## Soluble (100,000 × g supernatant) proteins of human MIA PaCa-2 pancreatic cancer cells [1-330 of 1983]

MIA PaCa-2 is a human pancreatic carcinoma cell line. The cells were lysed in a hypotonic buffer by douncing and sonication, and the proteins that stayed in the supernatant after centrifugation at 100,000 × g were taken as the soluble fraction. These are the parental cells, grown in heavy-isotope SILAC medium, which served as the unirradiated reference for a radioresistant derivative.

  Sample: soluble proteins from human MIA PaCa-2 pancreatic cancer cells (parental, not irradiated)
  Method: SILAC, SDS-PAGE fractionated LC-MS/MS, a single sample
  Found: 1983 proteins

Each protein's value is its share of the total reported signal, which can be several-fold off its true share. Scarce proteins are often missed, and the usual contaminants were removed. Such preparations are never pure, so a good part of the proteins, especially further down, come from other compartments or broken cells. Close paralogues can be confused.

Vimentin (VIM): 6%, usual location: cytoplasm and cytoskeleton; Actin, cytoplasmic 2 (ACTG1/ACTB): 3.2%, usual location: cytoplasm and cytoskeleton; Heat shock protein HSP 90-beta (HSP90AB1): 3.2%, usual location: cytoplasm and melanosome; Alpha-enolase (ENO1): 2.8%, usual location: cytoplasm and cell membrane; Glyceraldehyde-3-phosphate dehydrogenase (GAPDH): 2.4%, usual location: cytoplasm and cytosol; Tubulin alpha-1C chain (TUBA1C): 2%, usual location: cytoplasm and cytoskeleton; 60 kDa heat shock protein, mitochondrial (HSPD1): 2%, usual location: mitochondrion; Heat shock cognate 71 kDa protein (HSPA8): 1.9%, usual location: cytoplasm and melanosome; Putative elongation factor 1-alpha-like 3 (EEF1A1P5/EEF1A1): 1.8%, usual location: cytoplasm; Tubulin beta-4B chain (TUBB4B): 1.7%, usual location: cytoplasm and cytoskeleton; L-lactate dehydrogenase A chain (LDHA): 1.6%, usual location: cytoplasm; Pyruvate kinase PKM (PKM): 1.4%, usual location: cytoplasm and nucleus; Elongation factor 2 (EEF2): 1.3%, usual location: cytoplasm and nucleus; Keratin, type II cytoskeletal 8 (KRT8): 1.3%, usual location: cytoplasm and nucleus; Aldehyde dehydrogenase 1A1 (ALDH1A1): 1.2%, usual location: cytoplasm and cytosol; Heat shock protein HSP 90-alpha (HSP90AA1): 1.2%, usual location: nucleus and cytoplasm; Fructose-bisphosphate aldolase A (ALDOA): 1.2%, usual location: cytoplasm and myofibril; Stress-70 protein, mitochondrial (HSPA9): 1.1%, usual location: mitochondrion and nucleus; Malate dehydrogenase, mitochondrial (MDH2): 1%, usual location: mitochondrion; Peroxiredoxin-1 (PRDX1): 0.95%, usual location: cytoplasm and melanosome; Triosephosphate isomerase (TPI1): 0.93%, usual location: cytoplasm; 14-3-3 protein epsilon (YWHAE): 0.88%, usual location: nucleus and cytoplasm; Phosphoglycerate kinase 1 (PGK1): 0.85%, usual location: cytoplasm and cytosol; Glucose-6-phosphate isomerase (GPI): 0.83%, usual location: cytoplasm and secreted; Ubiquitin-like modifier-activating enzyme 1 (UBA1): 0.82%, usual location: cytoplasm and mitochondrion; Alpha-actinin-4 (ACTN4): 0.73%, usual location: nucleus and cytoplasm; Keratin, type I cytoskeletal 18 (KRT18): 0.71%, usual location: nucleus and cytoplasm; Tryptophan--tRNA ligase, cytoplasmic (WARS1): 0.68%, usual location: cytoplasm; Heat shock protein beta-1 (HSPB1): 0.66%, usual location: cytoplasm and nucleus.
Transketolase (TKT): 0.63%; Aldo-keto reductase family 1 member B1 (AKR1B1): 0.63%, usual location: cytoplasm; Vinculin (VCL): 0.63%, usual location: cell membrane and cell junction; Filamin-B (FLNB): 0.62%, usual location: cytoplasm and cell cortex; Profilin-1 (PFN1): 0.59%, usual location: cytoplasm and cytoskeleton; Peroxiredoxin-6 (PRDX6): 0.58%, usual location: cytoplasm and lysosome; Fatty acid synthase (FASN): 0.54%, usual location: cytoplasm and melanosome; Tubulin beta chain (TUBB): 0.53%, usual location: cytoplasm and cytoskeleton; Adenosylhomocysteinase (AHCY): 0.53%, usual location: cytoplasm and melanosome; Eukaryotic initiation factor 4A-I (EIF4A1): 0.51%, usual location: cytoplasm and perinuclear region; Myosin-9 (MYH9): 0.49%, usual location: cytoplasm and cytoskeleton; Endoplasmic reticulum chaperone BiP (HSPA5): 0.49%, usual location: endoplasmic reticulum and melanosome; Peptidyl-prolyl cis-trans isomerase A (PPIA): 0.46%, usual location: cytoplasm and secreted; Elongation factor Tu, mitochondrial (TUFM): 0.44%, usual location: mitochondrion; Heat shock 70 kDa protein 4 (HSPA4): 0.43%, usual location: cytoplasm; 10 kDa heat shock protein, mitochondrial (HSPE1): 0.43%, usual location: mitochondrion; Filamin-A (FLNA): 0.42%, usual location: cytoplasm and cell cortex; Phosphoglycerate mutase 1 (PGAM1/PGAM2): 0.42%; Moesin (MSN): 0.41%, usual location: cell membrane and cytoplasm; Rab GDP dissociation inhibitor beta (GDI2): 0.4%, usual location: cytoplasm and membrane; Protein disulfide-isomerase (P4HB): 0.37%, usual location: endoplasmic reticulum and melanosome; Nucleoside diphosphate kinase A (NME1): 0.37%, usual location: cytoplasm and nucleus; NAD(P)H dehydrogenase [quinone] 1 (NQO1): 0.35%, usual location: cytoplasm and cytosol; Protein disulfide-isomerase A3 (PDIA3): 0.35%, usual location: endoplasmic reticulum and melanosome; 14-3-3 protein zeta/delta (YWHAZ): 0.33%, usual location: cytoplasm and melanosome; Endoplasmin (HSP90B1): 0.32%, usual location: endoplasmic reticulum and sarcoplasmic reticulum lumen; Aspartate aminotransferase, mitochondrial (GOT2): 0.31%, usual location: mitochondrion and cell membrane; GTP-binding nuclear protein Ran (RAN): 0.3%, usual location: nucleus and cytoplasm; Acetyl-CoA acetyltransferase, mitochondrial (ACAT1): 0.29%, usual location: mitochondrion.
6-phosphogluconate dehydrogenase, decarboxylating (PGD): 0.29%, usual location: cytoplasm; Peptidyl-prolyl cis-trans isomerase FKBP4 (FKBP4): 0.29%, usual location: cytoplasm and cytosol; Cofilin-1 (CFL1): 0.29%, usual location: nucleus and cytoplasm; Prothymosin alpha (PTMA): 0.28%, usual location: nucleus; Malate dehydrogenase, cytoplasmic (MDH1): 0.27%, usual location: cytoplasm and cytosol; Transgelin-2 (TAGLN2): 0.27%; Ezrin (EZR): 0.27%, usual location: apical cell membrane and cell projection; Heat shock 70 kDa protein 1B (HSPA1B/HSPA1A): 0.27%, usual location: cytoplasm and cytoskeleton; 14-3-3 protein theta (YWHAQ): 0.26%, usual location: cytoplasm; Trifunctional purine biosynthetic protein adenosine-3 (GART): 0.26%; Tropomyosin alpha-4 chain (TPM4): 0.26%, usual location: cytoplasm and cytoskeleton; Protein S100-A4 (S100A4): 0.26%, usual location: secreted and nucleus; Protein disulfide-isomerase A4 (PDIA4): 0.25%, usual location: endoplasmic reticulum and melanosome; Tubulin-specific chaperone A (TBCA): 0.25%, usual location: cytoplasm and cytoskeleton; Ubiquitin-ribosomal protein eL40 fusion protein (UBA52/RPS27A/UBB/…): 0.25%, usual location: cytoplasm and nucleus; Serpin H1 (SERPINH1): 0.23%, usual location: endoplasmic reticulum; Aldo-keto reductase family 1 member A1 (AKR1A1): 0.23%, usual location: cytoplasm and cytosol; Transaldolase (TALDO1): 0.23%, usual location: nucleus and cytoplasm; Aldo-keto reductase family 1 member C1 (AKR1C1/AKR1C2/AKR1C3): 0.23%, usual location: cytoplasm and cytosol; 14-3-3 protein beta/alpha (YWHAB): 0.23%, usual location: cytoplasm and melanosome; Plectin (PLEC): 0.23%, usual location: cytoplasm and cytoskeleton; Heat shock protein 105 kDa (HSPH1): 0.22%, usual location: cytoplasm; Tubulin beta-3 chain (TUBB3): 0.22%, usual location: cytoplasm and cytoskeleton; Alpha-actinin-1 (ACTN1): 0.22%, usual location: cytoplasm and cytoskeleton; Calreticulin (CALR): 0.21%, usual location: endoplasmic reticulum and cytoplasm; Eukaryotic translation initiation factor 5A-1 (EIF5A/EIF5AL1/EIF5A2): 0.21%, usual location: cytoplasm and nucleus; WD repeat-containing protein 1 (WDR1): 0.2%, usual location: cytoplasm and cytoskeleton; Bifunctional purine biosynthesis protein ATIC (ATIC): 0.2%, usual location: cytoplasm and cytosol; Nicotinamide phosphoribosyltransferase (NAMPT): 0.2%, usual location: nucleus and cytoplasm.
Serpin B6 (SERPINB6): 0.2%, usual location: cytoplasm; Lactoylglutathione lyase (GLO1): 0.19%; Protein disulfide-isomerase A6 (PDIA6): 0.19%, usual location: endoplasmic reticulum and cell membrane; Glucosidase 2 subunit beta (PRKCSH): 0.19%, usual location: endoplasmic reticulum; Obg-like ATPase 1 (OLA1): 0.19%, usual location: cytoplasm and nucleus; Peroxiredoxin-2 (PRDX2): 0.19%, usual location: cytoplasm; Importin subunit beta-1 (KPNB1): 0.19%, usual location: cytoplasm and nucleus; Coactosin-like protein (COTL1): 0.19%, usual location: cytoplasm and cytoskeleton; Glutathione S-transferase P (GSTP1): 0.19%, usual location: cytoplasm and mitochondrion; Alanine--tRNA ligase, cytoplasmic (AARS1): 0.19%, usual location: cytoplasm and nucleus; Thioredoxin (TXN): 0.18%, usual location: nucleus and cytoplasm; ATP synthase F(1) complex subunit beta, mitochondrial (ATP5F1B): 0.18%, usual location: mitochondrion; Stress-induced-phosphoprotein 1 (STIP1): 0.18%, usual location: cytoplasm and nucleus; Chloride intracellular channel protein 1 (CLIC1): 0.18%, usual location: nucleus and cytoplasm; Puromycin-sensitive aminopeptidase (NPEPPS): 0.18%, usual location: cytoplasm and cytosol; Neuroblast differentiation-associated protein AHNAK (AHNAK): 0.18%, usual location: nucleus; Ornithine aminotransferase, mitochondrial (OAT): 0.17%, usual location: mitochondrion; C-1-tetrahydrofolate synthase, cytoplasmic (MTHFD1): 0.17%, usual location: cytoplasm; Phosphoserine aminotransferase (PSAT1): 0.17%; Parkinson disease protein 7 (PARK7): 0.17%, usual location: cell membrane and cytoplasm; Alpha-aminoadipic semialdehyde dehydrogenase (ALDH7A1): 0.17%, usual location: cytoplasm and cytosol; GMP synthase [glutamine-hydrolyzing] (GMPS): 0.16%, usual location: cytoplasm and cytosol; Talin-1 (TLN1): 0.16%, usual location: cell projection and ruffle membrane; Activator of 90 kDa heat shock protein ATPase homolog 1 (AHSA1): 0.16%, usual location: cytoplasm and cytosol; Aspartate aminotransferase, cytoplasmic (GOT1): 0.16%, usual location: cytoplasm; Lupus La protein (SSB): 0.15%, usual location: nucleus; Calcyclin-binding protein (CACYBP): 0.15%, usual location: nucleus and cytoplasm; Proliferating cell nuclear antigen (PCNA): 0.15%, usual location: nucleus; Nesprin-1 (SYNE1): 0.14%, usual location: nucleus and cytoplasm.
Glycogen phosphorylase, brain form (PYGB): 0.14%; Tropomyosin alpha-3 chain (TPM3): 0.14%, usual location: cytoplasm and cytoskeleton; Farnesyl pyrophosphate synthase (FDPS): 0.14%, usual location: cytoplasm; Clathrin heavy chain 1 (CLTC): 0.14%, usual location: cytoplasmic vesicle membrane and membrane; Inorganic pyrophosphatase (PPA1): 0.14%, usual location: cytoplasm; Protein SET (SET/SETSIP): 0.14%, usual location: cytoplasm and cytosol; Acyl-CoA-binding protein (DBI): 0.13%, usual location: endoplasmic reticulum and Golgi; F-actin-capping protein subunit alpha-1 (CAPZA1): 0.13%, usual location: cytoplasm and cytoskeleton; UDP-N-acetylhexosamine pyrophosphorylase (UAP1): 0.13%, usual location: cytoplasm and cytosol; Citrate synthase, mitochondrial (CS): 0.13%, usual location: mitochondrion; ATP-citrate synthase (ACLY): 0.13%, usual location: cytoplasm and cytosol; Heat shock protein 75 kDa, mitochondrial (TRAP1): 0.13%, usual location: mitochondrion; Neutral alpha-glucosidase AB (GANAB): 0.13%, usual location: endoplasmic reticulum and Golgi; Thioredoxin reductase 1, cytoplasmic (TXNRD1): 0.13%, usual location: cytoplasm and nucleus; Electron transfer flavoprotein subunit alpha, mitochondrial (ETFA): 0.12%, usual location: mitochondrion; Far upstream element-binding protein 2 (KHSRP): 0.12%, usual location: nucleus and cytoplasm; Serine/threonine-protein phosphatase 2A 65 kDa regulatory subunit A alpha isoform (PPP2R1A): 0.12%, usual location: cytoplasm and nucleus; Glucose-6-phosphate 1-dehydrogenase (G6PD): 0.12%, usual location: cytoplasm and cytosol; Ras GTPase-activating-like protein IQGAP1 (IQGAP1): 0.12%, usual location: cell membrane and nucleus; Glutaredoxin-3 (GLRX3): 0.12%, usual location: cytoplasm and cytosol; 14-3-3 protein gamma (YWHAG): 0.12%, usual location: cytoplasm and cytosol; Stathmin (STMN1): 0.12%, usual location: cytoplasm and cytoskeleton; Carbonyl reductase [NADPH] 1 (CBR1): 0.12%, usual location: cytoplasm; Threonine--tRNA ligase 1, cytoplasmic (TARS1): 0.12%, usual location: cytoplasm; Histidine--tRNA ligase, cytoplasmic (HARS1): 0.12%, usual location: cytoplasm; Adenylyl cyclase-associated protein 1 (CAP1): 0.12%, usual location: cell membrane; Isocitrate dehydrogenase [NADP] cytoplasmic (IDH1): 0.12%, usual location: cytoplasm and cytosol; Purine nucleoside phosphorylase (PNP): 0.12%, usual location: cytoplasm; Translationally-controlled tumor protein (TPT1): 0.12%, usual location: cytoplasm.
Ran-specific GTPase-activating protein (RANBP1): 0.11%; Macrophage migration inhibitory factor (MIF): 0.11%, usual location: secreted and cytoplasm; Tubulin beta-2A chain (TUBB2A): 0.11%, usual location: cytoplasm and cytoskeleton; Thioredoxin domain-containing protein 5 (TXNDC5): 0.11%, usual location: endoplasmic reticulum; Serine-threonine kinase receptor-associated protein (STRAP): 0.11%, usual location: cytoplasm and nucleus; Leukotriene A-4 hydrolase (LTA4H): 0.11%, usual location: cytoplasm; Ubiquitin-conjugating enzyme E2 variant 2 (UBE2V2): 0.11%; Electron transfer flavoprotein subunit beta (ETFB): 0.11%, usual location: mitochondrion; Peroxiredoxin-4 (PRDX4): 0.11%, usual location: cytoplasm and endoplasmic reticulum; Transcription intermediary factor 1-beta (TRIM28): 0.11%, usual location: nucleus; Nucleoside diphosphate kinase B (NME2): 0.11%, usual location: cytoplasm and cell projection; Fructose-bisphosphate aldolase C (ALDOC): 0.11%; Thymosin beta-4 (TMSB4X): 0.11%, usual location: cytoplasm and cytoskeleton; Galectin-3 (LGALS3): 0.11%, usual location: cytoplasm and nucleus; Nucleosome assembly protein 1-like 1 (NAP1L1): 0.11%, usual location: nucleus and melanosome; Enoyl-CoA hydratase, mitochondrial (ECHS1): 0.1%, usual location: mitochondrion; Spectrin alpha chain, non-erythrocytic 1 (SPTAN1): 0.1%, usual location: cytoplasm and cytoskeleton; Serpin B9 (SERPINB9): 0.1%, usual location: cytoplasm; Fumarate hydratase, mitochondrial (FH): 0.1%, usual location: mitochondrion and cytoplasm; Spliceosome RNA helicase DDX39B (DDX39B): 0.1%, usual location: nucleus and cytoplasm; Proteasome activator complex subunit 1 (PSME1): 0.1%; Glycine--tRNA ligase (GARS1): 0.1%, usual location: cytoplasm and cell projection; Nucleoprotein TPR (TPR): 0.1%, usual location: nucleus and nuclear pore complex; Hsp90 co-chaperone Cdc37 (CDC37): 0.1%, usual location: cytoplasm; F-actin-capping protein subunit beta (CAPZB): 0.1%, usual location: cytoplasm and cytoskeleton; Elongation factor 1-gamma (EEF1G): 0.1%; 3-ketoacyl-CoA thiolase, mitochondrial (ACAA2): 0.099%, usual location: mitochondrion; Cytochrome c (CYCS): 0.099%, usual location: mitochondrion; Protein arginine N-methyltransferase 1 (PRMT1): 0.099%, usual location: nucleus and nucleoplasm.
Keratin, type I cytoskeletal 19 (KRT19): 0.098%; Cytosolic acyl coenzyme A thioester hydrolase (ACOT7): 0.096%, usual location: cytoplasm and cytosol; S-adenosylmethionine synthase isoform type-2 (MAT2A): 0.096%; Hypoxanthine-guanine phosphoribosyltransferase (HPRT1): 0.095%, usual location: cytoplasm; Superoxide dismutase [Cu-Zn] (SOD1): 0.092%, usual location: cytoplasm and nucleus; Aconitate hydratase, mitochondrial (ACO2): 0.09%, usual location: mitochondrion; Cytosolic non-specific dipeptidase (CNDP2): 0.09%, usual location: cytoplasm; Calmodulin-3 (CALM3/CALM2/CALM1): 0.088%, usual location: cytoplasm and cytoskeleton; Leucine-rich PPR motif-containing protein, mitochondrial (LRPPRC): 0.087%, usual location: mitochondrion and nucleus; Tyrosine--tRNA ligase, cytoplasmic (YARS1): 0.086%, usual location: cytoplasm and nucleus; Actin-related protein 2/3 complex subunit 2 (ARPC2): 0.085%, usual location: cytoplasm and cytoskeleton; Rho GDP-dissociation inhibitor 1 (ARHGDIA): 0.083%, usual location: cytoplasm; Bifunctional phosphoribosylaminoimidazole carboxylase/phosphoribosylaminoimidazole succinocarboxamide synthetase (PAICS): 0.083%; Thioredoxin-dependent peroxide reductase, mitochondrial (PRDX3): 0.082%, usual location: mitochondrion and cytoplasm; Spectrin beta chain, non-erythrocytic 1 (SPTBN1): 0.081%, usual location: cytoplasm and cytoskeleton; Programmed cell death protein 5 (PDCD5): 0.081%; T-complex protein 1 subunit theta (CCT8): 0.081%, usual location: cytoplasm and cytoskeleton; Elongin-B (ELOB): 0.08%, usual location: nucleus; ATP synthase F(1) complex subunit alpha, mitochondrial (ATP5F1A): 0.08%, usual location: mitochondrion and cell membrane; Glutathione synthetase (GSS): 0.079%; Prelamin-A/C (LMNA): 0.079%, usual location: nucleus and nucleoplasm; Heterogeneous nuclear ribonucleoprotein K (HNRNPK): 0.079%, usual location: cytoplasm and nucleus; Sorbitol dehydrogenase (SORD): 0.079%, usual location: mitochondrion and cell projection; Eukaryotic peptide chain release factor subunit 1 (ETF1): 0.079%, usual location: cytoplasm; Hepatoma-derived growth factor (HDGF): 0.078%, usual location: nucleus and cytoplasm; Calumenin (CALU): 0.077%, usual location: endoplasmic reticulum and Golgi; Arginine--tRNA ligase, cytoplasmic (RARS1): 0.077%, usual location: cytoplasm and cytosol; Actin-related protein 2 (ACTR2): 0.077%, usual location: cytoplasm and cytoskeleton; Drebrin (DBN1): 0.076%, usual location: cytoplasm and cell projection.
Tubulin--tyrosine ligase-like protein 12 (TTLL12): 0.076%, usual location: cytoplasm and midbody; Protein S100-A6 (S100A6): 0.076%, usual location: nucleus and cytoplasm; Plastin-3 (PLS3): 0.076%, usual location: cytoplasm; Nuclear migration protein nudC (NUDC): 0.075%, usual location: cytoplasm and cytoskeleton; 1,4-alpha-glucan-branching enzyme (GBE1): 0.074%; Hypoxia up-regulated protein 1 (HYOU1): 0.074%, usual location: endoplasmic reticulum; Leukocyte elastase inhibitor (SERPINB1): 0.074%, usual location: secreted and cytoplasm; Cyclin-dependent kinase 1 (CDK1): 0.072%, usual location: nucleus and cytoplasm; ADP-ribosylation factor 1 (ARF1): 0.071%, usual location: Golgi and synapse; Glutamate dehydrogenase 1, mitochondrial (GLUD1/GLUD2): 0.071%, usual location: mitochondrion and endoplasmic reticulum; Flavin reductase (NADPH) (BLVRB): 0.07%, usual location: cytoplasm; Acidic leucine-rich nuclear phosphoprotein 32 family member B (ANP32B): 0.07%, usual location: nucleus and cytoplasm; Nuclear autoantigenic sperm protein (NASP): 0.07%, usual location: cytoplasm and nucleus; Large ribosomal subunit protein P2 (RPLP2): 0.07%; Ubiquitin carboxyl-terminal hydrolase 5 (USP5): 0.07%, usual location: cytoplasm and stress granule; Myosin light polypeptide 6 (MYL6): 0.07%; Complement component 1 Q subcomponent-binding protein, mitochondrial (C1QBP): 0.069%, usual location: mitochondrion and nucleus; Glutathione S-transferase omega-1 (GSTO1): 0.069%, usual location: cytoplasm and cytosol; Glyoxylate reductase/hydroxypyruvate reductase (GRHPR): 0.069%; Isocitrate dehydrogenase [NADP], mitochondrial (IDH2): 0.068%, usual location: mitochondrion; Serine hydroxymethyltransferase, mitochondrial (SHMT2): 0.068%, usual location: mitochondrion and cytoplasm; SUMO-activating enzyme subunit 1 (SAE1): 0.068%, usual location: nucleus; Gamma-tubulin complex component 2 (TUBGCP2): 0.068%, usual location: cytoplasm and cytoskeleton; Methionine adenosyltransferase 2 subunit beta (MAT2B): 0.068%; Asparagine--tRNA ligase, cytoplasmic (NARS1): 0.067%, usual location: cytoplasm; Hydroxyacyl-coenzyme A dehydrogenase, mitochondrial (HADH): 0.067%, usual location: mitochondrion; Eukaryotic translation initiation factor 4H (EIF4H): 0.067%, usual location: cytoplasm and perinuclear region; Protein S100-A11 (S100A11): 0.065%, usual location: cytoplasm and nucleus; Adenine phosphoribosyltransferase (APRT): 0.065%, usual location: cytoplasm.
NAD-dependent malic enzyme, mitochondrial (ME2): 0.065%, usual location: mitochondrion; Acireductone dioxygenase (ADI1): 0.065%, usual location: cytoplasm and nucleus; Branched-chain-amino-acid aminotransferase, mitochondrial (BCAT2): 0.064%, usual location: mitochondrion; Succinate--CoA ligase [GDP-forming] subunit beta, mitochondrial (SUCLG2): 0.064%, usual location: mitochondrion; Actin-related protein 3 (ACTR3): 0.063%, usual location: cytoplasm and cytoskeleton; Microtubule-associated protein 4 (MAP4): 0.061%, usual location: cytoplasm and cytoskeleton; Tubulin beta-6 chain (TUBB6): 0.061%, usual location: cytoplasm and cytoskeleton; Adenosine 5'-monophosphoramidase HINT1 (HINT1): 0.061%, usual location: cytoplasm and nucleus; Peptidyl-prolyl cis-trans isomerase B (PPIB): 0.061%, usual location: virion and endoplasmic reticulum; Eukaryotic translation initiation factor 4 gamma 1 (EIF4G1): 0.06%, usual location: cytoplasm and nucleus; ERO1-like protein alpha (ERO1A): 0.06%, usual location: endoplasmic reticulum and Golgi; Quinone oxidoreductase (CRYZ): 0.059%, usual location: cytoplasm; Adenylate kinase 2, mitochondrial (AK2): 0.058%, usual location: mitochondrion; Bifunctional UDP-N-acetylglucosamine 2-epimerase/N-acetylmannosamine kinase (GNE): 0.057%, usual location: cytoplasm and cytosol; Reticulocalbin-1 (RCN1): 0.057%, usual location: endoplasmic reticulum; Serine/threonine-protein kinase PAK 2 (PAK2): 0.057%, usual location: cytoplasm and nucleus; Alcohol dehydrogenase class-3 (ADH5): 0.056%, usual location: cytoplasm; Cytosol aminopeptidase (LAP3): 0.056%, usual location: cytoplasm; ADP-sugar pyrophosphatase (NUDT5): 0.056%, usual location: nucleus; Serine/threonine-protein phosphatase 2A catalytic subunit alpha isoform (PPP2CA/PPP2CB): 0.055%, usual location: cytoplasm and nucleus; Regulator of chromosome condensation (RCC1): 0.055%, usual location: nucleus and chromosome; Cystatin-B (CSTB): 0.055%, usual location: cytoplasm and nucleus; Haloacid dehalogenase-like hydrolase domain-containing 5 (HDHD5): 0.055%; Spermidine synthase (SRM): 0.055%; Mitochondrial-processing peptidase subunit alpha (PMPCA): 0.055%, usual location: mitochondrion; Aspartate--tRNA ligase, cytoplasmic (DARS1): 0.054%, usual location: cytoplasm and cytosol; Kinectin (KTN1): 0.053%, usual location: endoplasmic reticulum; Xaa-Pro dipeptidase (PEPD): 0.053%; Actin-like protein 6A (ACTL6A): 0.052%, usual location: nucleus.
Kinesin-1 heavy chain (KIF5B): 0.052%, usual location: cytoplasm and cytoskeleton; Presequence protease, mitochondrial (PITRM1): 0.052%, usual location: mitochondrion; Importin-5 (IPO5): 0.052%, usual location: cytoplasm and nucleus; Ribonuclease inhibitor (RNH1): 0.052%, usual location: cytoplasm and nucleus; Phosphoenolpyruvate carboxykinase [GTP], mitochondrial (PCK2): 0.051%, usual location: mitochondrion; Isoleucine--tRNA ligase, mitochondrial (IARS2): 0.051%, usual location: mitochondrion; CD44 antigen (CD44): 0.051%, usual location: cell membrane and cell projection; Phosphatidylethanolamine-binding protein 1 (PEBP1): 0.051%, usual location: cytoplasm; 4-trimethylaminobutyraldehyde dehydrogenase (ALDH9A1): 0.05%, usual location: cytoplasm and cytosol; Far upstream element-binding protein 1 (FUBP1): 0.05%, usual location: nucleus; Lysosomal acid lipase/cholesteryl ester hydrolase (LIPA): 0.05%, usual location: lysosome; Histone H2B type 1-L (H2BC13/H2BC14/H2BC15/…): 0.049%, usual location: nucleus and chromosome; D-3-phosphoglycerate dehydrogenase (PHGDH): 0.049%; Adenylosuccinate synthetase isozyme 2 (ADSS2): 0.049%, usual location: cytoplasm and mitochondrion; N-acetylneuraminate-9-phosphate synthase (NANS): 0.049%; Glyoxalase domain-containing protein 4 (GLOD4): 0.049%, usual location: mitochondrion; Histone H4 (H4C1): 0.048%, usual location: nucleus and chromosome; Hsc70-interacting protein (ST13/ST13P5/ST13P4): 0.048%, usual location: cytoplasm; Beta-hexosaminidase subunit beta (HEXB): 0.047%, usual location: lysosome and cytoplasmic vesicle; Poly(rC)-binding protein 1 (PCBP1): 0.047%, usual location: nucleus and cytoplasm; Serine--tRNA ligase, cytoplasmic (SARS1): 0.046%, usual location: cytoplasm and nucleus; 14-3-3 protein eta (YWHAH): 0.046%; Histone-binding protein RBBP4 (RBBP4): 0.046%, usual location: nucleus and chromosome; Septin-7 (SEPTIN7): 0.045%, usual location: cytoplasm and chromosome; Endoplasmic reticulum resident protein 29 (ERP29): 0.045%, usual location: endoplasmic reticulum and melanosome; D-dopachrome decarboxylase (DDT/DDTL): 0.045%, usual location: cytoplasm; Ubiquitin thioesterase OTUB1 (OTUB1): 0.044%, usual location: cytoplasm; T-complex protein 1 subunit beta (CCT2): 0.044%, usual location: cytoplasm; Dual specificity mitogen-activated protein kinase kinase 2 (MAP2K2): 0.044%, usual location: cytoplasm and membrane.
UMP-CMP kinase (CMPK1): 0.044%, usual location: nucleus and cytoplasm; Phosphoribosylformylglycinamidine synthase (PFAS): 0.044%, usual location: cytoplasm; Crk-like protein (CRKL): 0.043%; STE20-like serine/threonine-protein kinase (SLK): 0.043%, usual location: cytoplasm; SUMO-activating enzyme subunit 2 (UBA2): 0.043%, usual location: cytoplasm and nucleus; Prostaglandin reductase 1 (PTGR1): 0.043%, usual location: cytoplasm; Mitogen-activated protein kinase 1 (MAPK1): 0.043%, usual location: cytoplasm and cytoskeleton; SH3 domain-binding glutamic acid-rich-like protein 3 (SH3BGRL3): 0.042%, usual location: cytoplasm and cytosol; Spermine synthase (SMS): 0.042%; Actin-related protein 2/3 complex subunit 3 (ARPC3): 0.042%, usual location: cytoplasm and cytoskeleton; Ubiquitin-conjugating enzyme E2 N (UBE2N/UBE2NL): 0.042%, usual location: nucleus and cytoplasm; Elongation factor 1-delta (EEF1D): 0.042%, usual location: nucleus; Aminopeptidase B (RNPEP): 0.042%, usual location: secreted; Retinaldehyde dehydrogenase 3 (ALDH1A3): 0.042%, usual location: cytoplasm; Protein-L-isoaspartate(D-aspartate) O-methyltransferase (PCMT1): 0.042%, usual location: cytoplasm and cytosol; Acetyl-CoA acetyltransferase, cytosolic (ACAT2): 0.042%, usual location: cytoplasm and cytosol; Nascent polypeptide-associated complex subunit alpha (NACA): 0.042%, usual location: cytoplasm and nucleus; Acidic leucine-rich nuclear phosphoprotein 32 family member A (ANP32A): 0.042%, usual location: nucleus and cytoplasm; RuvB-like 2 (RUVBL2): 0.041%, usual location: nucleus and nucleoplasm; Nucleophosmin (NPM1): 0.041%, usual location: nucleus and nucleolus; Protein phosphatase 1G (PPM1G): 0.041%, usual location: cytoplasm and membrane; Acidic leucine-rich nuclear phosphoprotein 32 family member E (ANP32E): 0.041%, usual location: cytoplasm and nucleus; Peptidyl-prolyl cis-trans isomerase FKBP1A (FKBP1A): 0.041%, usual location: cytoplasm and cytosol; Serine/threonine-protein phosphatase PP1-alpha catalytic subunit (PPP1CA): 0.041%, usual location: cytoplasm and nucleus; Eukaryotic translation initiation factor 3 subunit I (EIF3I): 0.041%, usual location: cytoplasm; Aflatoxin B1 aldehyde reductase member 2 (AKR7A2): 0.041%, usual location: mitochondrion and Golgi; Ras-related protein Rab-1A (RAB1A): 0.041%, usual location: Golgi and endoplasmic reticulum; CYFIP-related Rac1 interactor B (CYRIB): 0.041%, usual location: membrane and mitochondrion; DNA fragmentation factor subunit alpha (DFFA): 0.04%, usual location: cytoplasm.
Sepiapterin reductase (SPR): 0.04%, usual location: cytoplasm; Serine/threonine-protein phosphatase 2A 55 kDa regulatory subunit B alpha isoform (PPP2R2A): 0.04%; Peroxiredoxin-5, mitochondrial (PRDX5): 0.04%, usual location: mitochondrion and cytoplasm; Nuclear transport factor 2 (NUTF2): 0.04%, usual location: cytoplasm and cytosol; Thioredoxin-like protein 1 (TXNL1): 0.04%, usual location: cytoplasm and nucleus; Ubiquitin-conjugating enzyme E2 L3 (UBE2L3/UBE2L5): 0.039%, usual location: nucleus and cytoplasm; Ras-related protein Rab-5C (RAB5C): 0.039%, usual location: cell membrane and early endosome membrane; Programmed cell death 6-interacting protein (PDCD6IP): 0.038%, usual location: cytoplasm and cytosol; Polyadenylate-binding protein 1 (PABPC1/PABPC3): 0.038%, usual location: cytoplasm and stress granule; Small ubiquitin-related modifier 1 (SUMO1): 0.038%, usual location: nucleus and cytoplasm; DNA damage-binding protein 1 (DDB1): 0.038%, usual location: cytoplasm and nucleus.

Glycolytic enzymes are prominent near the top, including enolase, GAPDH, lactate dehydrogenase A, pyruvate kinase, aldolase A, triosephosphate isomerase, phosphoglycerate kinase and glucose-6-phosphate isomerase, alongside the HSP90 and HSP70 chaperones. Vimentin is the highest-ranked protein, and aldehyde dehydrogenase 1A1 is also abundant. Mitochondrial matrix proteins such as HSP60, mortalin and malate dehydrogenase 2 are present, which suggests that some organelles were ruptured during homogenization.